# Caenorhabditis elegans Fungal lipase-type domain-containing protein (CELE_F28H7.3) [Q19891]

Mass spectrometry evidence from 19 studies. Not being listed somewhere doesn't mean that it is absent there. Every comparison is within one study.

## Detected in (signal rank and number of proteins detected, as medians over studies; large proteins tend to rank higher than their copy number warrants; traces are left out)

- intestine [no. 530 of 2100 (1 study)]
- whole body [no. 1200 of 5100 (4 studies, 730 to 2200)]
- larva [no. 1100 of 3300 (1 study)]
- L4 larva [no. 810 of 1700 (1 study)]
- gonad [no. 1100 of 2700 (1 study)]
- whole animal [no. 1500 of 4700 (4 studies, 1400 to 1600)]
- whole organism [no. 2000 of 4800 (4 studies, 1700 to 2100)]
- young adult [no. 2000 of 4900 (1 study)]

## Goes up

- single whole adult Caenorhabditis elegans worms; adult day 5 vs adult day 1: 1.6-fold (n=11)
- whole daf-2(e1370) mutant Caenorhabditis elegans larvae; L3 larvae (exiting dauer) vs dauer larvae: quantified only in L3 larva (n=3)

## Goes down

- single whole adult Caenorhabditis elegans worms; adult day 10 vs adult day 1: 4.7-fold (n=10)
- single whole adult Caenorhabditis elegans worms; adult day 10 vs adult day 5: 7.8-fold (n=10)
- insoluble protein aggregates from Caenorhabditis elegans; day 6 vs day 0, wild type: quantified only in wt D0 (n=3)
- whole Caenorhabditis elegans worms; ufd-3 mutant vs wild type: 2.4-fold (n=3)
- whole adult C. elegans worms; day 5 vs day 1 of adulthood, wild type: 1.9-fold (n=4)
- whole adult Caenorhabditis elegans worms fed E. coli HT115; ncl-1 RNAi vs control RNAi at adult day 2: 2.8-fold (n=5)
- whole adult Caenorhabditis elegans worms fed E. coli HT115; adult day 12 vs adult day 2, both control RNAi: 32-fold (n=5)
- 1-day-old adult Caenorhabditis elegans sek-1 mutant worms; cisplatin (300 ug/ml, 6 h) vs untreated, in sek-1 mutants: 2-fold (n=4)

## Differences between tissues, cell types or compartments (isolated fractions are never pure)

- Caenorhabditis elegans; gonad vs intestine, single-worm tissue: 19-fold lower (n=6)
- Caenorhabditis elegans; gonad vs intestine, tissue pooled from five worms: 73-fold lower (n=4)
- Caenorhabditis elegans; gonad vs intestine: 16-fold lower (n=3)